**RNF126 E3 ubiquitin-protein ligase RNF126, Bos taurus**

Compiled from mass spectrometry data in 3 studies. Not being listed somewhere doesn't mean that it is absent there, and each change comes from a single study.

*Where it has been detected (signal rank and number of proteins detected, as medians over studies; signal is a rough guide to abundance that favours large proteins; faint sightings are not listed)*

- granulosa cells: no. 1600 of 4100 (1 study)
- arcuate nucleus: no. 3000 of 4300 (1 study)

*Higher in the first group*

- heat inactivation after EV depletion vs heat inactivation before EV depletion, in small extracellular vesicles isolated by ultracentrifugation from foetal bovine serum: 1.9-fold (n=3)